**PF3D7_0823700, Mitochondrial import receptor subunit TOM7, putative in Plasmodium falciparum**

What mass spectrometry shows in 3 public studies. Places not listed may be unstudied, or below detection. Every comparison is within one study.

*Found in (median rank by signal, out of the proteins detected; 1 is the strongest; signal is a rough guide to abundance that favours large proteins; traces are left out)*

cultured cells; rank 1900 of 4200 (1 study)
gametocytes; rank 2600 of 4300 (1 study)
asexual blood stage (Plasmodium falciparum with Homo sapiens); rank 3100 of 5900 (1 study)

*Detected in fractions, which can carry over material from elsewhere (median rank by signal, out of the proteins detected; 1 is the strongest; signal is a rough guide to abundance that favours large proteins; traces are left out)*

gametocytes, 25-35% sucrose fraction; rank 88 of 1600 (1 study)
gametocytes, 45-60% sucrose fraction; rank 250 of 1700 (1 study)
gametocytes, 35-45% sucrose fraction; rank 270 of 1700 (1 study)